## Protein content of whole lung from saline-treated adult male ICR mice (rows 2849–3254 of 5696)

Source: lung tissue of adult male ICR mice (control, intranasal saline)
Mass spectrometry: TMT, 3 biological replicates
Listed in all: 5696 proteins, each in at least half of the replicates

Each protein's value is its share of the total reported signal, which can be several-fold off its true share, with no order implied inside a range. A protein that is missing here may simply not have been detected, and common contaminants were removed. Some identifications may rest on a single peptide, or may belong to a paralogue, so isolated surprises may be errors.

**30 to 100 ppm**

| gene | accession | protein |
| --- | --- | --- |
| Abcb7 | Q61102 | Iron-sulfur clusters transporter ABCB7, mitochondrial |
| Abcc3 | B2RX12 | ATP-binding cassette sub-family C member 3 |
| Abcd1 | P48410 | ATP-binding cassette sub-family D member 1 |
| Acin1 | Q9JIX8 | Apoptotic chromatin condensation inducer in the nucleus |
| Acox3 | Q9EPL9 | Peroxisomal acyl-coenzyme A oxidase 3 |
| Acsf3 | Q3URE1 | Malonate--CoA ligase ACSF3, mitochondrial |
| Acy1 | Q99JW2 | Aminoacylase-1 |
| Adgrl2 | Q8JZZ7 | Adhesion G protein-coupled receptor L2 |
| Adh7 | Q64437 | All-trans-retinol dehydrogenase [NAD(+)] ADH7 |
| Adprs | Q8CG72 | ADP-ribosylhydrolase ARH3 |
| Afap1l1 | Q8BZI0 | Actin filament-associated protein 1-like 1 |
| Ag2 | Q3UPL5 | Uncharacterized protein C11orf96 homolog |
| Ago2 | Q8CJG0 | Protein argonaute-2 |
| Agps | Q8C0I1 | Alkyldihydroxyacetonephosphate synthase, peroxisomal |
| Ak1 | Q9R0Y5 | Adenylate kinase isoenzyme 1 |
| Aldh9a1 | Q9JLJ2 | 4-trimethylaminobutyraldehyde dehydrogenase |
| Alyref | O08583 | THO complex subunit 4 |
| Ampd2 | Q9DBT5 | AMP deaminase 2 |
| Anapc5 | Q8BTZ4 | Anaphase-promoting complex subunit 5 |
| Ank3 | G5E8K5 | Ankyrin-3 |
| Anks1a | P59672 | Ankyrin repeat and SAM domain-containing protein 1A |
| Anxa8 | O35640 | Annexin A8 |
| Ap1s2 | Q9DB50 | AP-1 complex subunit sigma-2 |
| Apaf1 | O88879 | Apoptotic protease-activating factor 1 |
| Appl1 | Q8K3H0 | DCC-interacting protein 13-alpha |
| Appl2 | Q8K3G9 | DCC-interacting protein 13-beta |
| Arap3 | Q8R5G7 | Arf-GAP with Rho-GAP domain, ANK repeat and PH domain-containing protein 3 |
| Arfgap1 | Q9EPJ9 | ADP-ribosylation factor GTPase-activating protein 1 |
| Arfgef1 | G3X9K3 | Brefeldin A-inhibited guanine nucleotide-exchange protein 1 |
| Arhgap25 | Q8BYW1 | Rho GTPase-activating protein 25 |
| Arhgef15 | Q5FWH6 | Rho guanine nucleotide exchange factor 15 |
| Atp13a1 | Q9EPE9 | Endoplasmic reticulum transmembrane helix translocase |
| Atp6ap1 | Q9R1Q9 | V-type proton ATPase subunit S1 |
| Atp8a1 | P70704 | Phospholipid-transporting ATPase IA |
| Bax | Q07813 | Apoptosis regulator BAX |
| Bcl10 | Q9Z0H7 | B-cell lymphoma/leukemia 10 |
| Bmpr2 | O35607 | Bone morphogenetic protein receptor type-2 |
| Bud31 | Q6PGH1 | Protein BUD31 homolog |
| Cacna2d1 | O08532 | Voltage-dependent calcium channel subunit alpha-2/delta-1 |
| Cad | B2RQC6 | Multifunctional protein CAD |
| Calcoco1 | Q8CGU1 | Calcium-binding and coiled-coil domain-containing protein 1 |
| Ccdc43 | Q9CR29 | Coiled-coil domain-containing protein 43 |
| Ccdc90b | Q8C3X2 | Coiled-coil domain-containing protein 90B, mitochondrial |
| Cd200 | O54901 | OX-2 membrane glycoprotein |
| Cd2ap | Q9JLQ0 | CD2-associated protein |
| Cdc16 | Q8R349 | Cell division cycle protein 16 homolog |
| Cdh13 | Q9WTR5 | Cadherin-13 |
| Cdk6 | Q64261 | Cyclin-dependent kinase 6 |
| Cdkn1b | P46414 | Cyclin-dependent kinase inhibitor 1B |
| Cep170 | Q6A065 | Centrosomal protein of 170 kDa |
| Cers2 | Q924Z4 | Ceramide synthase 2 |
| Cers4 | Q9D6J1 | Ceramide synthase 4 |
| Chp1 | P61022 | Calcineurin B homologous protein 1 |
| Cisd3 | B1AR13 | CDGSH iron-sulfur domain-containing protein 3, mitochondrial |
| Clcc1 | Q99LI2 | Chloride channel CLIC-like protein 1 |
| Cldn5 | O54942 | Claudin-5 |
| Clec10a | P49300 | C-type lectin domain family 10 member A |
| Clec1a | Q8BWY2 | C-type lectin domain family 1 member A |
| Cluh | Q5SW19 | Clustered mitochondria protein homolog |
| Cnot10 | Q8BH15 | CCR4-NOT transcription complex subunit 10 |
| Col1a2 | Q01149 | Collagen alpha-2(I) chain |
| Colec12 | Q8K4Q8 | Collectin-12 |
| Commd7 | Q8BG94 | COMM domain-containing protein 7 |
| Cops7a | Q9CZ04 | COP9 signalosome complex subunit 7a |
| Cox16 | Q9CR63 | Cytochrome c oxidase assembly protein COX16 homolog, mitochondrial |
| Cpsf1 | Q9EPU4 | Cleavage and polyadenylation specificity factor subunit 1 |
| Creld2 | Q9CYA0 | Protein disulfide isomerase Creld2 |
| Cryzl1 | Q921W4 | Quinone oxidoreductase-like protein 1 |
| Csrp2 | P97314 | Cysteine and glycine-rich protein 2 |
| Cttnbp2nl | Q99LJ0 | CTTNBP2 N-terminal-like protein |
| Cul1 | Q9WTX6 | Cullin-1 |
| Cul2 | Q9D4H8 | Cullin-2 |
| Cul4a | Q3TCH7 | Cullin-4A |
| Cxadr | P97792 | Coxsackievirus and adenovirus receptor homolog |
| Cyp2a4 | P15392 | Cytochrome P450 2A4 |
| Cystm1 | Q8K353 | Cysteine-rich and transmembrane domain-containing protein 1 |
| Dcaf8 | Q8N7N5 | DDB1- and CUL4-associated factor 8 |
| Ddb1 | Q3U1J4 | DNA damage-binding protein 1 |
| Ddx19a | Q61655 | ATP-dependent RNA helicase DDX19A |
| Dhcr24 | Q8VCH6 | Delta(24)-sterol reductase |
| Dhdh | Q9DBB8 | Trans-1,2-dihydrobenzene-1,2-diol dehydrogenase |
| Dmxl1 | Q6PNC0 | DmX-like protein 1 |
| Dnm1l | Q8K1M6 | Dynamin-1-like protein |
| Dpp7 | Q9ET22 | Dipeptidyl peptidase 2 |
| Dpysl5 | Q9EQF6 | Dihydropyrimidinase-related protein 5 |
| Dsp | E9Q557 | Desmoplakin |
| Dtymk | P97930 | Thymidylate kinase |
| Echdc1 | Q9D9V3 | Ethylmalonyl-CoA decarboxylase |
| Ecscr | Q3TZW0 | Endothelial cell-specific chemotaxis regulator |
| Eefsec | Q9JHW4 | Selenocysteine-specific elongation factor |
| Efl1 | Q8C0D5 | Elongation factor-like GTPase 1 |
| Eif2a | Q8BJW6 | Eukaryotic translation initiation factor 2A |
| Eif2d | Q61211 | Eukaryotic translation initiation factor 2D |
| Eif4g3 | Q80XI3 | Eukaryotic translation initiation factor 4 gamma 3 |
| Eif5b | Q05D44 | Eukaryotic translation initiation factor 5B |
| Elp1 | Q7TT37 | Elongator complex protein 1 |
| Emb | P21995 | Embigin |
| Emc8 | O70378 | ER membrane protein complex subunit 8 |
| Emd | O08579 | Emerin |
| Eng | Q63961 | Endoglin |
| Enpp4 | Q8BTJ4 | Bis(5'-adenosyl)-triphosphatase enpp4 |
| Ensa | P60840 | Alpha-endosulfine |
| Epha2 | Q03145 | Ephrin type-A receptor 2 |
| Eps8l2 | Q99K30 | Epidermal growth factor receptor kinase substrate 8-like protein 2 |
| Erlec1 | Q8VEH8 | Endoplasmic reticulum lectin 1 |
| Etfdh | Q921G7 | Electron transfer flavoprotein-ubiquinone oxidoreductase, mitochondrial |
| Ethe1 | Q9DCM0 | Persulfide dioxygenase ETHE1, mitochondrial |
| Exoc3l4 | Q6DIA2 | Exocyst complex component 3-like protein 4 |
| Fabp3 | P11404 | Fatty acid-binding protein, heart |
| Fads2 | Q9Z0R9 | Acyl-CoA 6-desaturase |
| Faf1 | P54731 | FAS-associated factor 1 |
| FAM120A | Q6A0A9 | Constitutive coactivator of PPAR-gamma-like protein 1 |
| Fbp2 | P70695 | Fructose-1,6-bisphosphatase isozyme 2 |
| Fdx1 | P46656 | Adrenodoxin, mitochondrial |
| Fech | P22315 | Ferrochelatase, mitochondrial |
| Fer | P70451 | Tyrosine-protein kinase Fer |
| Fip1l1 | Q9D824 | Pre-mRNA 3'-end-processing factor FIP1 |
| Flrt3 | Q8BGT1 | Leucine-rich repeat transmembrane protein FLRT3 |
| Fn3krp | Q8K274 | Ketosamine-3-kinase |
| Fyco1 | Q8VDC1 | FYVE and coiled-coil domain-containing protein 1 |
| Gabarapl2 | P60521 | Gamma-aminobutyric acid receptor-associated protein-like 2 |
| Gak | Q99KY4 | Cyclin-G-associated kinase |
| Galns | Q571E4 | N-acetylgalactosamine-6-sulfatase |
| Gbp5 | Q8CFB4 | Guanylate-binding protein 5 |
| Get4 | Q9D1H7 | Golgi to ER traffic protein 4 homolog |
| Gga1 | Q8R0H9 | ADP-ribosylation factor-binding protein GGA1 |
| Gimap9 | G3X987 | GTPase IMAP family member 9 |
| Gmppa | Q922H4 | Mannose-1-phosphate guanylyltransferase regulatory subunit alpha |
| Gmpr | Q9DCZ1 | GMP reductase 1 |
| Gng11 | P61953 | Guanine nucleotide-binding protein G(I)/G(S)/G(O) subunit gamma-11 |
| Golph3 | Q9CRA5 | Golgi phosphoprotein 3 |
| Gopc | Q8BH60 | Golgi-associated PDZ and coiled-coil motif-containing protein |
| Gpihbp1 | Q9D1N2 | Glycosylphosphatidylinositol-anchored high density lipoprotein-binding protein 1 |
| Grn | P28798 | Progranulin |
| Gsk3a | Q2NL51 | Glycogen synthase kinase-3 alpha |
| Gstm5 | P48774 | Glutathione S-transferase Mu 5 |
| Gtf2a2 | Q80ZM7 | Transcription initiation factor IIA subunit 2 |
| Gtpbp4 | Q99ME9 | GTP-binding protein 4 |
| Gvin1 | Q80SU7 | Interferon-induced very large GTPase 1 |
| Gys1 | Q9Z1E4 | Glycogen [starch] synthase, muscle |
| H2bc21 | Q64524 | Histone H2B type 2-E |
| Hacd3 | Q8K2C9 | Very-long-chain (3R)-3-hydroxyacyl-CoA dehydratase 3 |
| Hbb-y | P02104 | Hemoglobin subunit epsilon-Y2 |
| Heatr5b | Q8C547 | HEAT repeat-containing protein 5B |
| Hgs | Q99LI8 | Hepatocyte growth factor-regulated tyrosine kinase substrate |
| Hmgcl | P38060 | Hydroxymethylglutaryl-CoA lyase, mitochondrial |
| Hspa12a | Q8K0U4 | Heat shock 70 kDa protein 12A |
| Hspa13 | Q8BM72 | Heat shock 70 kDa protein 13 |
| Hspbp1 | Q99P31 | Hsp70-binding protein 1 |
| Huwe1 | Q7TMY8 | E3 ubiquitin-protein ligase HUWE1 |
| Ifit3 | Q64345 | Interferon-induced protein with tetratricopeptide repeats 3 |
| Ifnar2 | O35664 | Interferon alpha/beta receptor 2 |
| Ik | Q9Z1M8 | Protein Red |
| Il16 | O54824 | Pro-interleukin-16 |
| Il6st | Q00560 | Interleukin-6 receptor subunit beta |
| Ilvbl | Q8BU33 | 2-hydroxyacyl-CoA lyase 2 |
| Inpp5d | Q9ES52 | Phosphatidylinositol 3,4,5-trisphosphate 5-phosphatase 1 |
| Ipo5 | Q8BKC5 | Importin-5 |
| Iqgap2 | Q3UQ44 | Ras GTPase-activating-like protein IQGAP2 |
| Iqsec1 | Q8R0S2 | IQ motif and SEC7 domain-containing protein 1 |
| Itga2 | Q62469 | Integrin alpha-2 |
| Itgb1bp1 | O35671 | Integrin beta-1-binding protein 1 |
| Itgb2 | P11835 | Integrin beta-2 |
| Itih3 | Q61704 | Inter-alpha-trypsin inhibitor heavy chain H3 |
| Khk | P97328 | Ketohexokinase |
| Kif1b | Q60575 | Kinesin-like protein KIF1B |
| Klc2 | O88448 | Kinesin light chain 2 |
| Lancl2 | Q9JJK2 | LanC-like protein 2 |
| Larp1 | Q6ZQ58 | La-related protein 1 |
| Lgals3bp | Q07797 | Galectin-3-binding protein |
| Lgals9 | O08573 | Galectin-9 |
| Lgalsl | Q8VED9 | Galectin-related protein |
| Lgmn | O89017 | Legumain |
| Llgl2 | Q3TJ91 | LLGL scribble cell polarity complex component 2 |
| Lmod1 | Q8BVA4 | Leiomodin-1 |
| Lrch4 | Q921G6 | Leucine-rich repeat and calponin homology domain-containing protein 4 |
| Lrrc8a | Q80WG5 | Volume-regulated anion channel subunit LRRC8A |
| Lsm14a | Q8K2F8 | Protein LSM14 homolog A |
| Ltbp2 | O08999 | Latent-transforming growth factor beta-binding protein 2 |
| Lztfl1 | Q9JHQ5 | Leucine zipper transcription factor-like protein 1 |
| Mad2l1 | Q9Z1B5 | Mitotic spindle assembly checkpoint protein MAD2A |
| Magi3 | Q9EQJ9 | Membrane-associated guanylate kinase, WW and PDZ domain-containing protein 3 |
| Maob | Q8BW75 | Amine oxidase [flavin-containing] B |
| Map2 | P20357 | Microtubule-associated protein 2 |
| Map2k1 | P31938 | Dual specificity mitogen-activated protein kinase kinase 1 |
| Map2k2 | Q63932 | Dual specificity mitogen-activated protein kinase kinase 2 |
| Mcee | Q9D1I5 | Methylmalonyl-CoA epimerase, mitochondrial |
| Mcm3 | P25206 | DNA replication licensing factor MCM3 |
| Metap2 | O08663 | Methionine aminopeptidase 2 |
| Mical1 | Q8VDP3 | [F-actin]-monooxygenase MICAL1 |
| Mical3 | Q8CJ19 | [F-actin]-monooxygenase MICAL3 |
| Micu1 | Q8VCX5 | Calcium uptake protein 1, mitochondrial |
| Mmrn2 | A6H6E2 | Multimerin-2 |
| Mov10 | P23249 | Putative helicase MOV-10 |
| Mpeg1 | A1L314 | Macrophage-expressed gene 1 protein |
| Mpp2 | Q9WV34 | MAGUK p55 subfamily member 2 |
| Mrc2 | Q64449 | C-type mannose receptor 2 |
| Msln | Q61468 | Mesothelin |
| Mtatp8 | P03930 | ATP synthase F(0) complex subunit 8 |
| Mtx2 | O88441 | Metaxin-2 |
| Myg1 | Q9JK81 | MYG1 exonuclease |
| Myl4 | P09541 | Myosin light chain 4 |
| Myo10 | F8VQB6 | Unconventional myosin-X |
| Myo5a | Q99104 | Unconventional myosin-Va |
| Naa10 | Q9QY36 | N-alpha-acetyltransferase 10 |
| Naa25 | Q8BWZ3 | N-alpha-acetyltransferase 25, NatB auxiliary subunit |
| Naprt | Q8CC86 | Nicotinate phosphoribosyltransferase |
| Ncf2 | O70145 | Neutrophil cytosol factor 2 |
| Nck2 | O55033 | Cytoplasmic protein NCK2 |
| Ncor1 | Q60974 | Nuclear receptor corepressor 1 |
| Ndufa5 | Q9CPP6 | NADH dehydrogenase [ubiquinone] 1 alpha subcomplex subunit 5 |
| Ndufab1 | Q9CR21 | Acyl carrier protein, mitochondrial |
| Ndufb8 | Q9D6J5 | NADH dehydrogenase [ubiquinone] 1 beta subcomplex subunit 8, mitochondrial |
| Nexn | Q7TPW1 | Nexilin |
| Nfkb2 | Q9WTK5 | Nuclear factor NF-kappa-B p100 subunit |
| Nfu1 | Q9QZ23 | NFU1 iron-sulfur cluster scaffold homolog, mitochondrial |
| Nit1 | Q8VDK1 | Deaminated glutathione amidase |
| Nmi | O35309 | N-myc-interactor |
| Nmt1 | O70310 | Glycylpeptide N-tetradecanoyltransferase 1 |
| Nop16 | Q9CPT5 | Nucleolar protein 16 |
| Npr1 | P18293 | Atrial natriuretic peptide receptor 1 |
| Ntaq1 | Q80WB5 | Protein N-terminal glutamine amidohydrolase |
| Nucb2 | P81117 | Nucleobindin-2 |
| Nup133 | Q8R0G9 | Nuclear pore complex protein Nup133 |
| Nup58 | Q8R332 | Nucleoporin p58/p45 |
| Nup62 | Q63850 | Nuclear pore glycoprotein p62 |
| Nup88 | Q8CEC0 | Nuclear pore complex protein Nup88 |
| Nxf1 | Q99JX7 | Nuclear RNA export factor 1 |
| Nxt2 | Q3UNA4 | NTF2-related export protein 2 |
| Ogfr | Q99PG2 | Opioid growth factor receptor |
| Ogt | Q8CGY8 | UDP-N-acetylglucosamine--peptide N-acetylglucosaminyltransferase 110 kDa subunit |
| Olfm4 | Q3UZZ4 | Olfactomedin-4 |
| P10404 | P10404 | MLV-related proviral Env polyprotein |
| Pafah2 | Q8VDG7 | Platelet-activating factor acetylhydrolase 2, cytoplasmic |
| Palmd | Q9JHU2 | Palmdelphin |
| Pals1 | Q9JLB2 | Protein PALS1 |
| Pard3b | Q9CSB4 | Partitioning defective 3 homolog B |
| Parp1 | P11103 | Poly [ADP-ribose] polymerase 1 |
| Parp4 | E9PYK3 | Protein mono-ADP-ribosyltransferase PARP4 |
| Pck2 | Q8BH04 | Phosphoenolpyruvate carboxykinase [GTP], mitochondrial |
| Pcnt | P48725 | Pericentrin |
| Pdcd4 | Q61823 | Programmed cell death protein 4 |
| Pdcl3 | Q8BVF2 | Phosducin-like protein 3 |
| Pdgfra | P26618 | Platelet-derived growth factor receptor alpha |
| Pdlim3 | O70209 | PDZ and LIM domain protein 3 |
| Pdpr | Q7TSQ8 | Pyruvate dehydrogenase phosphatase regulatory subunit, mitochondrial |
| Pex19 | Q8VCI5 | Peroxisomal biogenesis factor 19 |
| Pfkfb2 | P70265 | 6-phosphofructo-2-kinase/fructose-2,6-bisphosphatase 2 |
| Pglyrp1 | O88593 | Peptidoglycan recognition protein 1 |
| Phgdh | Q61753 | D-3-phosphoglycerate dehydrogenase |
| Pi4ka | E9Q3L2 | Phosphatidylinositol 4-kinase alpha |
| Pid1 | Q3UBG2 | PTB-containing, cubilin and LRP1-interacting protein |
| Pik3c3 | Q6PF93 | Phosphatidylinositol 3-kinase catalytic subunit type 3 |
| Pik3cb | Q8BTI9 | Phosphatidylinositol 4,5-bisphosphate 3-kinase catalytic subunit beta isoform |
| Pik3r1 | P26450 | Phosphatidylinositol 3-kinase regulatory subunit alpha |
| Pip4k2b | Q80XI4 | Phosphatidylinositol 5-phosphate 4-kinase type-2 beta |
| Pip4k2c | Q91XU3 | Phosphatidylinositol 5-phosphate 4-kinase type-2 gamma |
| Pitrm1 | Q8K411 | Presequence protease, mitochondrial |
| Pkp4 | Q68FH0 | Plakophilin-4 |
| Pla2g4a | P47713 | Cytosolic phospholipase A2 |
| Plcd1 | Q8R3B1 | 1-phosphatidylinositol 4,5-bisphosphate phosphodiesterase delta-1 |
| Plcg2 | Q8CIH5 | 1-phosphatidylinositol 4,5-bisphosphate phosphodiesterase gamma-2 |
| Plekha2 | Q9ERS5 | Pleckstrin homology domain-containing family A member 2 |
| Plekhf2 | Q91WB4 | Pleckstrin homology domain-containing family F member 2 |
| Plin2 | P43883 | Perilipin-2 |
| Pllp | Q9DCU2 | Plasmolipin |
| Poglut1 | Q8BYB9 | Protein O-glucosyltransferase 1 |
| Ppa2 | Q91VM9 | Inorganic pyrophosphatase 2, mitochondrial |
| Ppm1g | Q61074 | Protein phosphatase 1G |
| Ppp1r21 | Q3TDD9 | Protein phosphatase 1 regulatory subunit 21 |
| Ppp4r3a | Q6P2K6 | Serine/threonine-protein phosphatase 4 regulatory subunit 3A |
| Ppp6r3 | Q922D4 | Serine/threonine-protein phosphatase 6 regulatory subunit 3 |
| Prkcb | P68404 | Protein kinase C beta type |
| Prkg2 | Q61410 | cGMP-dependent protein kinase 2 |
| Prkrip1 | Q9CWV6 | PRKR-interacting protein 1 |
| Prpf3 | Q922U1 | U4/U6 small nuclear ribonucleoprotein Prp3 |
| Prpf31 | Q8CCF0 | U4/U6 small nuclear ribonucleoprotein Prp31 |
| Prrc2c | Q3TLH4 | Protein PRRC2C |
| Prtn3 | Q61096 | Myeloblastin |
| Psme3ip1 | Q91WE2 | PSME3-interacting protein |
| Ptges2 | Q8BWM0 | Prostaglandin E synthase 2 |
| Ptpn12 | P35831 | Tyrosine-protein phosphatase non-receptor type 12 |
| Ptpn6 | P29351 | Tyrosine-protein phosphatase non-receptor type 6 |
| Ptprf | A2A8L5 | Receptor-type tyrosine-protein phosphatase F |
| Ptrh2 | Q8R2Y8 | Peptidyl-tRNA hydrolase 2, mitochondrial |
| Puf60 | Q3UEB3 | Poly(U)-binding-splicing factor PUF60 |
| Pum3 | Q8BKS9 | Pumilio homolog 3 |
| Pxdc1 | Q8JZU6 | PX domain-containing protein 1 |
| Q6PIU9 | Q6PIU9 | Uncharacterized protein FLJ45252 homolog |
| Q91WE4 | Q91WE4 | UPF0729 protein C18orf32 homolog |
| Rab11fip1 | Q9D620 | Rab11 family-interacting protein 1 |
| Rab27b | Q99P58 | Ras-related protein Rab-27B |
| Rab4b | Q91ZR1 | Ras-related protein Rab-4B |
| Rabep2 | Q91WG2 | Rab GTPase-binding effector protein 2 |
| Rabgef1 | Q9JM13 | Rab5 GDP/GTP exchange factor |
| Rac2 | Q05144 | Ras-related C3 botulinum toxin substrate 2 |
| Rae1 | Q8C570 | mRNA export factor |
| Ramp2 | Q9WUP0 | Receptor activity-modifying protein 2 |
| Rasgrf2 | P70392 | Ras-specific guanine nucleotide-releasing factor 2 |
| Rbm17 | Q8JZX4 | Splicing factor 45 |
| Rbmxl1 | Q91VM5 | RNA binding motif protein, X-linked-like-1 |
| Rdh14 | Q9ERI6 | Retinol dehydrogenase 14 |
| Rhof | Q8BYP3 | Rho-related GTP-binding protein RhoF |
| Ripk1 | Q60855 | Receptor-interacting serine/threonine-protein kinase 1 |
| Ripor1 | Q68FE6 | Rho family-interacting cell polarization regulator 1 |
| Rnf20 | Q5DTM8 | E3 ubiquitin-protein ligase BRE1A |
| Rp2 | Q9EPK2 | Protein XRP2 |
| Rpia | P47968 | Ribose-5-phosphate isomerase |
| Rragc | Q99K70 | Ras-related GTP-binding protein C |
| S100a16 | Q9D708 | Protein S100-A16 |
| S1pr1 | O08530 | Sphingosine 1-phosphate receptor 1 |
| Saa2 | P05367 | Serum amyloid A-2 protein |
| Samd9l | Q69Z37 | Sterile alpha motif domain-containing protein 9-like |
| Sbf2 | E9PXF8 | Myotubularin-related protein 13 |
| Sccpdh | Q8R127 | Saccharopine dehydrogenase-like oxidoreductase |
| Scrn2 | Q8VCA8 | Secernin-2 |
| Scyl2 | Q8CFE4 | SCY1-like protein 2 |
| Sdf2 | Q9DCT5 | Stromal cell-derived factor 2 |
| Sec13 | Q9D1M0 | Protein SEC13 homolog |
| Sec23b | Q9D662 | Protein transport protein Sec23B |
| Serf2 | P84102 | Small EDRK-rich factor 2 |
| Serpinb8 | O08800 | Serpin B8 |
| Setd7 | Q8VHL1 | Histone-lysine N-methyltransferase SETD7 |
| Sf1 | Q64213 | Splicing factor 1 |
| Sf3b6 | P59708 | Splicing factor 3B subunit 6 |
| Sh3pxd2a | O89032 | SH3 and PX domain-containing protein 2A |
| Shmt1 | P50431 | Serine hydroxymethyltransferase, cytosolic |
| Shmt2 | Q9CZN7 | Serine hydroxymethyltransferase, mitochondrial |
| Shroom3 | Q9QXN0 | Protein Shroom3 |
| Sin3a | Q60520 | Paired amphipathic helix protein Sin3a |
| Skic2 | Q6NZR5 | Superkiller complex protein 2 |
| Slc25a13 | Q9QXX4 | Electrogenic aspartate/glutamate antiporter SLC25A13, mitochondrial |
| Slc25a22 | Q9D6M3 | Mitochondrial glutamate carrier 1 |
| Slc25a51 | Q5HZI9 | Mitochondrial nicotinamide adenine dinucleotide transporter SLC25A51 |
| Slc29a1 | Q9JIM1 | Equilibrative nucleoside transporter 1 |
| Smarcd2 | Q99JR8 | SWI/SNF-related matrix-associated actin-dependent regulator of chromatin subfamily D member 2 |
| Smchd1 | Q6P5D8 | Structural maintenance of chromosomes flexible hinge domain-containing protein 1 |
| Smpdl3a | P70158 | Cyclic GMP-AMP phosphodiesterase SMPDL3A |
| Snap47 | Q8R570 | Synaptosomal-associated protein 47 |
| Snf8 | Q9CZ28 | Vacuolar-sorting protein SNF8 |
| Snrpb2 | Q9CQI7 | U2 small nuclear ribonucleoprotein B'' |
| Snx4 | Q91YJ2 | Sorting nexin-4 |
| Spart | Q8R1X6 | Spartin |
| Spg21 | Q9CQC8 | Maspardin |
| Spryd4 | Q91WK1 | SPRY domain-containing protein 4 |
| Sptlc1 | O35704 | Serine palmitoyltransferase 1 |
| Stambp | Q9CQ26 | STAM-binding protein |
| Stk3 | Q9JI10 | Serine/threonine-protein kinase 3 |
| Ston1 | Q8CDJ8 | Stonin-1 |
| Strap | Q9Z1Z2 | Serine-threonine kinase receptor-associated protein |
| Stub1 | Q9WUD1 | E3 ubiquitin-protein ligase CHIP |
| Stx3 | Q64704 | Syntaxin-3 |
| Sympk | Q80X82 | Symplekin |
| Synpo2 | Q91YE8 | Synaptopodin-2 |
| Tamm41 | Q3TUH1 | Phosphatidate cytidylyltransferase, mitochondrial |
| Tbc1d2 | B1AVH7 | TBC1 domain family member 2A |
| Tbc1d9b | Q5SVR0 | TBC1 domain family member 9B |
| Tbl2 | Q9R099 | Transducin beta-like protein 2 |
| Tdrd3 | Q91W18 | Tudor domain-containing protein 3 |
| Tecpr1 | Q80VP0 | Tectonin beta-propeller repeat-containing protein 1 |
| Them6 | Q80ZW2 | Protein THEM6 |
| Thnsl2 | Q80W22 | Threonine synthase-like 2 |
| Thop1 | Q8C1A5 | Thimet oligopeptidase |
| Timm50 | Q9D880 | Mitochondrial import inner membrane translocase subunit TIM50 |
| Tmbim1 | Q8BJZ3 | Protein lifeguard 3 |
| Tmbim6 | Q9D2C7 | Bax inhibitor 1 |
| Tmcc2 | Q80W04 | Transmembrane and coiled-coil domains protein 2 |
| Tmem100 | Q9CQG9 | Transmembrane protein 100 |
| Tom1 | O88746 | Target of Myb1 membrane trafficking protein |
| Tp53bp2 | Q8CG79 | Apoptosis-stimulating of p53 protein 2 |
| Tppp | Q7TQD2 | Tubulin polymerization-promoting protein |
| Tra2a | Q6PFR5 | Transformer-2 protein homolog alpha |
| Trim25 | Q61510 | E3 ubiquitin/ISG15 ligase TRIM25 |
| Trim28 | Q62318 | Transcription intermediary factor 1-beta |
| Trim3 | Q9R1R2 | Tripartite motif-containing protein 3 |
| Trmt112 | Q9DCG9 | Multifunctional methyltransferase subunit TRM112-like protein |
| Trnt1 | Q8K1J6 | CCA tRNA nucleotidyltransferase 1, mitochondrial |
| Tubb6 | Q922F4 | Tubulin beta-6 chain |
| Uaca | Q8CGB3 | Uveal autoantigen with coiled-coil domains and ankyrin repeats |
| Ubap2l | Q80X50 | Ubiquitin-associated protein 2-like |
| Ube2o | Q6ZPJ3 | (E3-independent) E2 ubiquitin-conjugating enzyme UBE2O |
| Ube4b | Q9ES00 | Ubiquitin conjugation factor E4 B |
| Ublcp1 | Q8BGR9 | Ubiquitin-like domain-containing CTD phosphatase 1 |
| Ubr1 | O70481 | E3 ubiquitin-protein ligase UBR1 |
| Uchl5 | Q9WUP7 | Ubiquitin carboxyl-terminal hydrolase isozyme L5 |
| Uck1 | P52623 | Uridine-cytidine kinase 1 |
| Unc13d | B2RUP2 | Protein unc-13 homolog D |
| Unkl | Q5FWH2 | Putative E3 ubiquitin-protein ligase UNKL |
| Vamp3 | P63024 | Vesicle-associated membrane protein 3 |
| Vps33b | P59016 | Vacuolar protein sorting-associated protein 33B |
| Vps36 | Q91XD6 | Vacuolar protein-sorting-associated protein 36 |
| Vps45 | P97390 | Vacuolar protein sorting-associated protein 45 |
| Vsir | Q9D659 | V-type immunoglobulin domain-containing suppressor of T-cell activation |
| Wdfy3 | Q6VNB8 | WD repeat and FYVE domain-containing protein 3 |
| Wdr44 | Q6NVE8 | WD repeat-containing protein 44 |
| Wfs1 | P56695 | Wolframin |
| Wwc2 | Q6NXJ0 | Protein WWC2 |
| Wwp1 | Q8BZZ3 | NEDD4-like E3 ubiquitin-protein ligase WWP1 |
| Xpnpep2 | B1AVD1 | Xaa-Pro aminopeptidase 2 |
| Xpo7 | Q9EPK7 | Exportin-7 |
| Xrn2 | Q9DBR1 | 5'-3' exoribonuclease 2 |
| Ybx3 | Q9JKB3 | Y-box-binding protein 3 |
| Zbtb20 | Q8K0L9 | Zinc finger and BTB domain-containing protein 20 |
| Zc2hc1a | Q8BJH1 | Zinc finger C2HC domain-containing protein 1A |
| Zfyve19 | Q9DAZ9 | Abscission/NoCut checkpoint regulator |
| Znf638 | Q61464 | Zinc finger protein 638 |